# Sus scrofa HTATIP2 HIV-1 Tat interactive protein 2

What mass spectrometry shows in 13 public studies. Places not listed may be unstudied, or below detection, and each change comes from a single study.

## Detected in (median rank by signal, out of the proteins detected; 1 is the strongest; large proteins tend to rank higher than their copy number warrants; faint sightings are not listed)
stomach fundus — #120 of 2400 (1 study)
stomach pylorus — #150 of 3000 (1 study)
pancreatic ductal organoids — #1100 of 8300 (1 study)
jejunum — #1000 of 3500 (1 study)
anterior pituitary cells — #1700 of 6400 (1 study)
duodenum — #1400 of 3500 (1 study)
pancreas — #2100 of 6500 (2 studies, 1900 to 2300)
liver — #2100 of 5600 (1 study)
granulosa cells — #1800 of 4300 (1 study)
lung — #2000 of 4600 (1 study)
IPEC-J2 cells — #1400 of 2000 (1 study)
distal colon — #1900 of 3200 (1 study)
cecum — #2000 of 3500 (1 study)
kidney — #2300 of 3300 (1 study)
left atrium — #3000 of 5200 (1 study)
left ventricle — #3000 of 5000 (1 study)
right ventricle — #3200 of 5000 (1 study)
right atrium — #3400 of 5200 (1 study)
lung — #3700 of 6100 (1 study)

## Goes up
backfat of Ningxiang barrow pigs; 360 days vs 60 days of age: 1.3× (n=3)

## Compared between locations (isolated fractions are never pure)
gastrointestinal mucus of adult pig; jejunum vs proximal colon: 1.5× higher (n=3)